**CNPY4 – Canopy FGF signaling regulator 4, Sus scrofa**

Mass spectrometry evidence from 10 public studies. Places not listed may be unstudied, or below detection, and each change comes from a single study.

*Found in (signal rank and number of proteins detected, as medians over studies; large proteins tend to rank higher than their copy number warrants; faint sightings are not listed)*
- articular cartilage — #310 of 520 (1 study)
- endometrium — #1600 of 5100 (1 study)
- artery — #1400 of 2100 (1 study)
- cerebral cortex — #2100 of 4600 (1 study)
- pancreas — #2600 of 6900 (1 study)
- pancreatic ductal organoids — #3000 of 8300 (1 study)
- liver — #3000 of 5600 (1 study)
- cecum — #2400 of 3500 (1 study)
- anterior pituitary cells — #3400 of 6400 (1 study)
- longissimus dorsi muscle — #3400 of 5100 (1 study)

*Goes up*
- 6 months vs 0 months old, small-body Lijiang pigs [longissimus dorsi muscle of small-body Lijiang pigs]: 2x (n=3)